Probable aquaporin PIP2-6 (PIP2-6), Arabidopsis thaliana

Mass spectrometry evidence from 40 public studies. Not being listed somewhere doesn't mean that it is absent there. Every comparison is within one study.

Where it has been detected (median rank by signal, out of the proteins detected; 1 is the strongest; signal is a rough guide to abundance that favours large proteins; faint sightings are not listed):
- shoot — no. 1000 of 4400 (5 studies, 310 to 1600)
- leaf — no. 870 of 2600 (5 studies, 720 to 1400)
- seedling — no. 1200 of 4500 (12 studies, middle half 960 to 1500)
- rosette — no. 1700 of 4600 (2 studies, 1600 to 1800)
- whole plant — no. 2100 of 4600 (5 studies, 1200 to 4100)
- root — no. 2600 of 6200 (2 studies, 350 to 4800)
- leaf epidermis (Arabidopsis thaliana with Fusarium graminearum) — no. 2100 of 3600 (1 study)
- leaf epidermis — no. 2200 of 3700 (1 study)

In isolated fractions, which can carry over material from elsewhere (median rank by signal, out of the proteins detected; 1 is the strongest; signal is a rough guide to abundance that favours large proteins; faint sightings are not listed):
- leaf, lipid droplets — no. 42 of 140 (1 study)
- leaf, Golgi apparatus — no. 180 of 730 (1 study)
- leaf, membranes — no. 610 of 2600 (1 study)
- root, plasma membrane — no. 880 of 4800 (1 study)
- chloroplasts — no. 1000 of 3700 (1 study)

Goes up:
- whole seedlings of Arabidopsis thaliana Col-0 grown 3 days in the dark; 96 h white light vs 0 h (etiolated): 1.5× (n=3)

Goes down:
- leaves of mature rosette of Arabidopsis thaliana; ciaf1-1 mutant vs wild type Col-0: 1.5× (n=2)
- leaves of 28-day-old Arabidopsis thaliana plants; pNHP1 line vs wild type: 1.6× (n=3)
- leaves of 28-day-old Arabidopsis thaliana plants; pNHP2 line vs wild type: 1.6× (n=3)
- seedlings of Arabidopsis thaliana Col-0; gun1-101 clpc1 double mutant (20 days) vs wild type (11 days): 1.7× (n=3)
- 3-day-old Arabidopsis thaliana seedlings; bpg2 mutant with heterozygous uS10c deletion vs wild type: 1.5× (n=3)
- 8-day-old dark-grown seedlings of Arabidopsis thaliana; lon1-1 mutant vs wild type Col-0: 1.6× (n=3)
- shoots of 14-day-old Arabidopsis thaliana seedlings grown on MS Gelzan plates; proUBQ10::sfGFP-MfnG (OMY-producing) vs wild type: 2.6× (n=3)
- Arabidopsis thaliana Col-0 plants; nitrogen starvation vs control with nitrogen: 2.2× (n=4)
- Arabidopsis thaliana plants; nitrogen starvation vs control with nitrogen, in atg5 knockout: 2.5× (n=4)
- Arabidopsis thaliana plants; carbon starvation vs control with carbon, in atg7 knockout: 1.7× (n=4)
- Arabidopsis thaliana plants; nitrogen starvation vs control with nitrogen, in atg7 knockout: 4.1× (n=4)
- Arabidopsis thaliana plants; nitrogen starvation vs control with nitrogen, in atg8 nine-gene mutant: 2.4× (n=4)

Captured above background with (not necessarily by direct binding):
- GFP-trap pull-downs from rosette leaves of Arabidopsis thaliana 6 h after Pf0-1 avrRps4 infiltration; YFP-PAD4 pull-down vs YFP alone: 2.1× (n=4)
- anti-GFP pull-downs from rosettes of 5-week-old Arabidopsis thaliana Col-0 plants; FER-GFP pull-down vs Lti6b-GFP pull-down, untreated: 2.5× (n=4)
- anti-GFP pull-downs from rosettes of 5-week-old Arabidopsis thaliana Col-0 plants; FER-GFP pull-down vs Lti6b-GFP pull-down, both infected with powdery mildew: 2.5× (n=4)
- anti-GFP pull-downs from rosettes of 5-week-old Arabidopsis thaliana Col-0 plants; FER-GFP pull-down vs Lti6b-GFP pull-down, both Silwet mock treated: 2.8× (n=4)
- miniTurbo proximity-labelling pull-downs from Arabidopsis thaliana seedlings; NRL5-miniTurbo pull-down vs promoter-only YFP-miniTurbo, both under low water potential: 2.2× (n=4)
- anti-GFP pull-downs from 3-week-old Arabidopsis thaliana plants; AtMC3-GFP pull-down vs wild-type (no GFP) pull-down, both after water withdrawal for 5 days: 5.4× (n=4)

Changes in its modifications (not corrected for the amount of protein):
- K3 ubiquitination (K-ε-GG) (Q9ZV07): 10-day-old Arabidopsis thaliana seedlings; dexamethasone (10 µM, 6 h, VND7 induction) vs mock, in VND7-VP16-GR line: 2.3× higher (n=4)